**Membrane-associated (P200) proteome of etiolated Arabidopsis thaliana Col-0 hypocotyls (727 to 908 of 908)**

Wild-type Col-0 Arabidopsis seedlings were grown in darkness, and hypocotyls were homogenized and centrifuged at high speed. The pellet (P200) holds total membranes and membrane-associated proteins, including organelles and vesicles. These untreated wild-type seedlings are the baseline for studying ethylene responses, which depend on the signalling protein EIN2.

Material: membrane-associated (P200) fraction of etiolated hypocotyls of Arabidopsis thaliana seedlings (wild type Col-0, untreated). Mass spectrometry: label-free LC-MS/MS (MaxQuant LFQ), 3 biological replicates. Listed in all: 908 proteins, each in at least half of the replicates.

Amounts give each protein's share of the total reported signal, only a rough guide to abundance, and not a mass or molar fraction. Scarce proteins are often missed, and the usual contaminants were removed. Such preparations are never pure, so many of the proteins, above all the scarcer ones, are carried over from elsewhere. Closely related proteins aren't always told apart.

rank,gene,accession,name,abundance (ppm),seen in,usual location
727,CYTC-1/CYTC-2,O23138,Cytochrome c-1,89,2/3,mitochondrion
728,TIC110,Q8LPR9,"Protein TIC110, chloroplastic",89,2/3,plastid and chloroplast
729,TMK4,Q9LK43,Receptor-like kinase TMK4,89,3/3,membrane
730,At4g23680,AT4G23680,Bet v I/Major latex protein domain-containing protein,88,3/3,
731,At4g24920,AT4G24920,SecE/sec61-gamma protein transport protein,88,2/3,
732,AKR2B,Q29Q26,Ankyrin repeat domain-containing protein 2B,88,2/3,cytoplasm and nucleus
733,LOX1,Q06327,Linoleate 9S-lipoxygenase 1,88,3/3,cytoplasm
734,CYFBP,Q9MA79,"Fructose-1,6-bisphosphatase, cytosolic",87,2/3,cytoplasm and nucleus
735,At4g27130/At1g54290,P41568,Protein translation factor SUI1 homolog 1,87,3/3,
736,NAP1;1,Q9SZI2,Nucleosome assembly protein 1;1,87,2/3,nucleus and cytoplasm
737,TIF3A1,Q9LD55,Eukaryotic translation initiation factor 3 subunit A,87,3/3,cytoplasm
738,AT5G08540.1,AT5G08540.1,,87,3/3,
739,VEP1,Q9STX2,"3-oxo-Delta(4,5)-steroid 5-beta-reductase",86,3/3,
740,petC,Q9ZR03,"Cytochrome b6-f complex iron-sulfur subunit, chloroplastic",86,3/3,plastid and chloroplast
741,DRT100,Q00874,DNA damage-repair/toleration protein DRT100,85,2/3,
742,BGLU44,Q9LV33,Beta-glucosidase 44,85,2/3,secreted
743,CATHB3,Q94K85,Cathepsin B-like protease 3,83,2/3,vacuole
744,RHD3,P93042,Protein ROOT HAIR DEFECTIVE 3,83,3/3,endoplasmic reticulum and Golgi
745,EIF4B2,Q9SAD7,Eukaryotic translation initiation factor 4B2,82,2/3,nucleus
746,GLN1-3,Q9LVI8,Glutamine synthetase cytosolic isozyme 1-3,81,2/3,cytoplasm
747,AAE3,Q9SMT7,Oxalate--CoA ligase,81,2/3,cytoplasm
748,LTP1,Q42589,Non-specific lipid-transfer protein 1,80,2/3,secreted and cell wall
749,RPN11,Q9LT08,26S proteasome non-ATPase regulatory subunit 14 homolog,80,3/3,
750,E1 ALPHA,P52901,"Pyruvate dehydrogenase E1 component subunit alpha-1, mitochondrial",79,3/3,mitochondrion
751,SEC31B,Q8L611,Protein transport protein SEC31 homolog B,79,2/3,Golgi and endoplasmic reticulum
752,DJ1A,Q9FPF0,Protein DJ-1 homolog A,78,2/3,cytoplasm and cytosol
753,CYP38,Q9SSA5,"Peptidyl-prolyl cis-trans isomerase CYP38, chloroplastic",77,3/3,plastid and chloroplast
754,RPP3A,Q9SVZ6,Large ribosomal subunit protein P3z,77,2/3,
755,ACS,B9DGD6,"Acetyl-coenzyme A synthetase, chloroplastic/glyoxysomal",77,2/3,plastid and chloroplast
756,HSP70-10,Q9LDZ0,"Heat shock 70 kDa protein 10, mitochondrial",76,3/3,mitochondrion
757,At5g12940,AT5G12940,Leucine-rich repeat-containing N-terminal plant-type domain-containing protein,76,2/3,
758,At4g39150,AT4G39150,AT4g39150/T22F8_50,76,2/3,
759,ACBP4,Q9MA55,Acyl-CoA-binding domain-containing protein 4,76,2/3,cytoplasm
760,Y14,F4I9J7,RNA-binding protein Y14,75,3/3,nucleus and nucleolus
761,IQD32,Q9FXI5,Protein IQ-DOMAIN 32,75,3/3,nucleus and cytoplasm
762,GLP1,P94040,Germin-like protein subfamily 3 member 1,75,2/3,secreted and extracellular space
763,At1g14940,AT1G14940,Bet v I/Major latex protein domain-containing protein,74,2/3,
764,CINV1,Q9LQF2,Alkaline/neutral invertase CINV1,74,2/3,cytoplasm and cytosol
765,OEP163,O48528,"Outer envelope pore protein 16-3, chloroplastic/mitochondrial",74,3/3,plastid and chloroplast
766,At2g34300,Q0WT31,Probable methyltransferase PMT25,74,3/3,Golgi
767,MET1,Q94BS2,"Protein MET1, chloroplastic",73,3/3,plastid and chloroplast
768,RPL32A,P49211,Large ribosomal subunit protein eL32z,73,2/3,
769,PRA1B6,Q9LYQ4,PRA1 family protein B6,72,3/3,endoplasmic reticulum
770,At5g25754,AT5G25754,Eukaryotic translation initiation factor 3 subunit L,72,3/3,
771,At5g64430,AT5G64430,At5g64430,72,2/3,
772,LHCB4.3,Q9S7W1,"Chlorophyll a-b binding protein CP29.3, chloroplastic",72,2/3,plastid and chloroplast
773,TIF3D1,P56820,Eukaryotic translation initiation factor 3 subunit D,72,3/3,cytoplasm
774,FRO1,Q9FJW4,"NADH dehydrogenase [ubiquinone] iron-sulfur protein 4, mitochondrial",70,2/3,mitochondrion
775,RPT2A/RPT2B,Q9SZD4,26S proteasome regulatory subunit 4 homolog A,70,2/3,cytoplasm and p-body
776,PBD2/PBD1,O24633,Proteasome subunit beta type-2-B,70,2/3,cytoplasm and nucleus
777,CML27,Q9LE22,Probable calcium-binding protein CML27,70,2/3,
778,PAG1,O23715,Proteasome subunit alpha type-3,70,2/3,cytoplasm and nucleus
779,At1g76160,AT1G76160,"Pectinesterase, putative",69,2/3,
780,TET3,Q9M1E7,Tetraspanin-3,69,3/3,cell membrane
781,UGGT,Q0WL80,UDP-glucose:glycoprotein glucosyltransferase,68,3/3,endoplasmic reticulum
782,VLN3,O81645,Villin-3,68,3/3,cytoplasm and cytoskeleton
783,rpl16,P56793,Large ribosomal subunit protein uL16c,67,2/3,plastid and chloroplast
784,SRK2D/SRK2E/SRK2J/…,Q39192,Serine/threonine-protein kinase SRK2D,67,3/3,
785,RZ1C,Q8RWN5,Glycine-rich RNA-binding protein RZ1C,67,3/3,nucleus
786,RPL8C,Q42064,Large ribosomal subunit protein uL2x,66,2/3,
787,At5g10160,AT5G10160,3-hydroxyacyl-[acyl-carrier-protein] dehydratase,66,2/3,
788,PME18,Q1JPL7,Pectinesterase/pectinesterase inhibitor 18,65,3/3,secreted and cell wall
789,At5g43830,AT5G43830,DUF3700 domain-containing protein,65,2/3,
790,PSAT1,Q96255,"Phosphoserine aminotransferase 1, chloroplastic",64,2/3,plastid and chloroplast
791,At2g33210,Q8L7B5,"Chaperonin CPN60-like 1, mitochondrial",64,2/3,mitochondrion
792,NUCL1,Q9FVQ1,Nucleolin 1,64,3/3,nucleus and nucleolus
793,At1g64330,AT1G64330,At1g64330,64,2/3,
794,PP16-2,Q9C8S6,16 kDa phloem protein 2,64,2/3,
795,VPS32.1,O82197,Vacuolar protein sorting-associated protein 32 homolog 1,63,3/3,endosome
796,XXT2/XXT1,O22775,Xyloglucan 6-xylosyltransferase 2,63,2/3,Golgi
797,VDAC2,Q9FJX3,Mitochondrial outer membrane protein porin 2,62,2/3,mitochondrion
798,At3g02200,AT3G02200,Eukaryotic translation initiation factor 3 subunit M,62,2/3,
799,GLDP2,O80988,"Glycine dehydrogenase (decarboxylating) 2, mitochondrial",62,3/3,mitochondrion
800,AT3G53750.1,AT3G53750.1,,61,2/3,
801,RSZ22/RSZ22A,O81126,Serine/arginine-rich splicing factor RSZ22,61,2/3,nucleus and nucleolus
802,RPL21,P51412,Large ribosomal subunit protein bL21c,61,2/3,plastid and chloroplast
803,At4g34290,AT4G34290,(thale cress) hypothetical protein,60,3/3,
804,MTN1,Q9T0I8,5'-methylthioadenosine nucleosidase,60,3/3,
805,At3g06610,AT3G06610,DNA-binding enhancer protein-like protein,60,2/3,
806,PER42,Q9SB81,Peroxidase 42,59,3/3,secreted
807,VHA-a2,Q9SJT7,V-type proton ATPase subunit a2,59,2/3,vacuole
808,APP1,F4JQH3,Aminopeptidase P1,58,3/3,cytoplasm and cell membrane
809,GRH1,Q9ZR12,GRR1-like protein 1,58,3/3,nucleus
810,AP1M2,O22715,AP-1 complex subunit mu-2,58,3/3,Golgi and early endosome membrane
811,At4g18070,AT4G18070,AT4G18070 protein,58,3/3,
812,CCT5,O04450,T-complex protein 1 subunit epsilon,57,2/3,cytoplasm
813,MOD1,Q9SLA8,"Enoyl-[acyl-carrier-protein] reductase [NADH], chloroplastic",57,2/3,plastid and chloroplast
814,RPL11,Q9MAP3,Large ribosomal subunit protein uL11c,57,2/3,plastid and chloroplast
815,CYP83B1,O65782,Cytochrome P450 83B1,57,2/3,membrane
816,rpl2-A,P56791,Large ribosomal subunit protein uL2cz/uL2cy,56,2/3,plastid and chloroplast
817,GGP1,Q9M0A7,Gamma-glutamyl peptidase 1,56,2/3,cytoplasm and cytosol
818,AT5G62350.1,AT5G62350.1,,55,3/3,
819,AT1G05250.1,AT1G05250.1,,55,2/3,
820,At2g01190,AT2G01190,AT2G01190 protein,55,2/3,
821,MORF8,Q9LKA5,"Multiple organellar RNA editing factor 8, chloroplastic/mitochondrial",55,2/3,mitochondrion and plastid
822,STR9,O48529,"Rhodanese-like domain-containing protein 9, chloroplastic",55,3/3,plastid and chloroplast
823,OOP,Q94AM1,"Organellar oligopeptidase A, chloroplastic/mitochondrial",54,3/3,mitochondrion and plastid
824,At4g18970,Q93YW8,GDSL esterase/lipase At4g18970,52,3/3,secreted
825,RPN3A/RPN3B,Q9LNU4,26S proteasome non-ATPase regulatory subunit 3 homolog A,52,2/3,
826,At5g64130,AT5G64130,(thale cress) hypothetical protein,52,2/3,
827,FLA17/FLA15/FLA16/…,Q66GR0,Fasciclin-like arabinogalactan protein 17,52,2/3,secreted
828,MIRO1,Q8RXF8,Mitochondrial Rho GTPase 1,52,2/3,mitochondrion
829,PME44/PME32,Q9SMY7,Probable pectinesterase/pectinesterase inhibitor 44,51,2/3,secreted and cell wall
830,DRP1C,Q8LF21,Phragmoplastin DRP1C,51,2/3,cytoplasm and cytoskeleton
831,PDIL2-3,O48773,Protein disulfide-isomerase 2-3,51,2/3,endoplasmic reticulum
832,ACBP6,P57752,Acyl-CoA-binding domain-containing protein 6,51,2/3,cytoplasm and cell membrane
833,CRD1,Q9M591,"Magnesium-protoporphyrin IX monomethyl ester [oxidative] cyclase, chloroplastic",51,2/3,plastid and chloroplast
834,CUT1,Q9XF43,3-ketoacyl-CoA synthase 6,51,3/3,endoplasmic reticulum
835,TS1,Q9S7B5,"Threonine synthase 1, chloroplastic",50,2/3,plastid and chloroplast
836,ACO1,Q42560,Aconitate hydratase 1,49,2/3,cytoplasm and mitochondrion
837,PDIL5-2,Q94F09,Protein disulfide-isomerase 5-2,48,2/3,membrane
838,At5g65750,AT5G65750,"2-oxoglutarate dehydrogenase, E1 component",48,2/3,
839,At4g18030,Q94EJ6,Probable methyltransferase PMT14,48,2/3,Golgi
840,IPSP,F4KI56,Metal-independent phosphoserine phosphatase,48,2/3,
841,OPR1,Q8LAH7,12-oxophytodienoate reductase 1,48,2/3,cytoplasm
842,PHB6/PHB2,Q9SIL6,"Prohibitin-6, mitochondrial",47,2/3,mitochondrion
843,SBT1.7,O65351,Subtilisin-like protease SBT1.7,47,2/3,secreted and cell wall
844,CASP,Q9LS42,Protein CASP,46,2/3,Golgi
845,UP3,Q9SIP1,Stress-response A/B barrel domain-containing protein UP3,46,2/3,peroxisome
846,DGK3,Q8VZG1,Diacylglycerol kinase 3,46,2/3,
847,At5g39410,Q8LGI2,Probable mitochondrial saccharopine dehydrogenase-like oxidoreductase At5g39410,46,2/3,mitochondrion
848,VTE1,Q94FY7,"Tocopherol cyclase, chloroplastic",46,2/3,plastid and chloroplast
849,AHA11/AHA4,Q9LV11,"ATPase 11, plasma membrane-type",46,3/3,membrane
850,At4g27585,AT4G27585,Band 7 domain-containing protein,46,3/3,
851,At1g03680,O48737,"Thioredoxin M1, chloroplastic",46,2/3,plastid and chloroplast
852,CESA6,Q94JQ6,Cellulose synthase A catalytic subunit 6 [UDP-forming],45,2/3,cell membrane
853,RPN2,Q93Z16,Dolichyl-diphosphooligosaccharide--protein glycosyltransferase subunit 2,45,2/3,endoplasmic reticulum
854,PURA,Q96529,"Adenylosuccinate synthetase, chloroplastic",45,2/3,plastid and chloroplast
855,CHC2,Q0WLB5,Clathrin heavy chain 2,44,2/3,cytoplasmic vesicle membrane and membrane
856,APM1,Q8VZH2,Aminopeptidase M1,43,3/3,membrane and microsome membrane
857,CYP19-4,Q8LDP4,Peptidyl-prolyl cis-trans isomerase CYP19-4,43,3/3,cytoplasm and membrane
858,DHS2,Q00218,"Phospho-2-dehydro-3-deoxyheptonate aldolase 2, chloroplastic",42,2/3,plastid and chloroplast
859,SH3P3,Q8L7W0,SH3 domain-containing protein 3,42,2/3,cytoplasmic vesicle and clathrin-coated vesicle
860,PBC2/PBC1,O81153,Proteasome subunit beta type-3-B,42,2/3,cytoplasm and nucleus
861,BGAL1,Q9SCW1,Beta-galactosidase 1,41,2/3,secreted and extracellular space
862,COB,Q94KT8,Protein COBRA,40,2/3,lateral cell membrane
863,GSTU13,Q9FUS6,Glutathione S-transferase U13,40,2/3,cytoplasm and cytosol
864,At1g54780,Q9ZVL6,"UPF0603 protein At1g54780, chloroplastic",40,2/3,plastid and chloroplast
865,At4g38220,AT4G38220,N-acyl-aliphatic-L-amino acid amidohydrolase,40,2/3,
866,PHOS32,Q8VYN9,Universal stress protein PHOS32,39,2/3,plastid and chloroplast
867,PFP-ALPHA1/PFP-ALPHA2,Q9SYP2,Pyrophosphate--fructose 6-phosphate 1-phosphotransferase subunit alpha 1,39,2/3,cytoplasm
868,CBR2,P83291,NADH-cytochrome b5 reductase-like protein,39,2/3,mitochondrion
869,RH11/RH52,Q8LA13,DEAD-box ATP-dependent RNA helicase 11,39,2/3,
870,At1g14810,AT1G14810,Semialdehyde dehydrogenase family protein,38,2/3,
871,At1g62020,Q94A40,Coatomer subunit alpha-1,38,2/3,cytoplasm and Golgi
872,FAAH,Q7XJJ7,Fatty acid amide hydrolase,38,3/3,endoplasmic reticulum and cell membrane
873,KAS1,P52410,"3-oxoacyl-[acyl-carrier-protein] synthase I, chloroplastic",38,2/3,plastid and chloroplast
874,At5g11680,AT5G11680,Classical AGP protein,38,2/3,
875,NUP98A,Q8RY25,Nuclear pore complex protein NUP98A,37,3/3,nucleus and nuclear pore complex
876,RPN2A/RPN2B,O48844,26S proteasome non-ATPase regulatory subunit 1 homolog A,36,2/3,
877,BSK1,Q944A7,Serine/threonine-protein kinase BSK1,36,2/3,cell membrane
878,VAMP721/VAMP722,Q9ZTW3,Vesicle-associated membrane protein 721,36,2/3,cell membrane and early endosome membrane
879,PLDDELTA,Q9C5Y0,Phospholipase D delta,35,2/3,cell membrane
880,ACX2,O65201,"Acyl-coenzyme A oxidase 2, peroxisomal",35,2/3,peroxisome
881,MSI4,O22607,WD-40 repeat-containing protein MSI4,34,2/3,nucleus
882,QCR6-2/QCR6-1,Q9SJV7,"Cytochrome b-c1 complex subunit 6-2, mitochondrial",33,2/3,mitochondrion
883,SDH7A,Q9C5E8,"Succinate dehydrogenase subunit 7A, mitochondrial",33,2/3,mitochondrion
884,TON2,Q9FEE2,Probable serine/threonine-protein phosphatase 2A regulatory subunit B'' subunit TON2,32,2/3,cytoplasm and cytoskeleton
885,RGP5,Q9FFD2,Probable UDP-arabinopyranose mutase 5,32,2/3,cytoplasm and cytosol
886,ENGASE1,F4JZC2,Cytosolic endo-beta-N-acetylglucosaminidase 1,32,3/3,cytoplasm and cytosol
887,At5g57330,AT5G57330,glucose-6-phosphate 1-epimerase,31,2/3,
888,At5g21105,AT5G21105,L-ascorbate oxidase,31,2/3,
889,EIF4A3,Q94A52,Eukaryotic initiation factor 4A-III homolog,30,2/3,nucleus and nucleoplasm
890,At1g42960,AT1G42960,Inner membrane localized protein,30,2/3,
891,AT1G03230.1,AT1G03230.1,,30,2/3,
892,AAE16,Q9LK39,"Probable acyl-activating enzyme 16, chloroplastic",29,2/3,plastid and chloroplast
893,RPN8A/RPN8B,O24412,26S proteasome non-ATPase regulatory subunit 7 homolog A,29,2/3,
894,At2g35010,O64764,"Thioredoxin O1, mitochondrial",29,3/3,mitochondrion
895,SEC3B/SEC3A,Q9SX86,Exocyst complex component SEC3B,28,3/3,
896,At4g08520/At1g60970,Q8H1F4,Coatomer subunit zeta-3,28,2/3,cytoplasm and Golgi
897,At3g02480,AT3G02480,Stress-induced protein KIN2-like,27,2/3,
898,At4g25900,AT4G25900,glucose-6-phosphate 1-epimerase,27,2/3,
899,SEC23E,Q9LUG1,Protein transport protein SEC23 E,27,2/3,cytoplasmic vesicle and copii-coated vesicle membrane
900,P5CSA,P54887,Delta-1-pyrroline-5-carboxylate synthase A,26,2/3,
901,TIG,Q8S9L5,"Trigger factor-like protein TIG, Chloroplastic",24,2/3,plastid and chloroplast
902,CPN60B2,Q9LJE4,"Chaperonin 60 subunit beta 2, chloroplastic",19,2/3,plastid and chloroplast
903,EBM,Q75W54,Mannosylglycoprotein endo-beta-mannosidase,19,2/3,
904,PURA1,Q9SKZ1,Transcription factor Pur-alpha 1,18,2/3,nucleus
905,CRWN1,F4HRT5,Protein CROWDED NUCLEI 1,17,2/3,nucleus and nucleoplasm
906,At5g14450,Q9LY84,GDSL esterase/lipase At5g14450,17,2/3,secreted
907,At5g13980,Q8LPJ3,Probable alpha-mannosidase At5g13980,14,2/3,
908,RPL39A,P51424,Large ribosomal subunit protein eL39z/eL39x,12,2/3,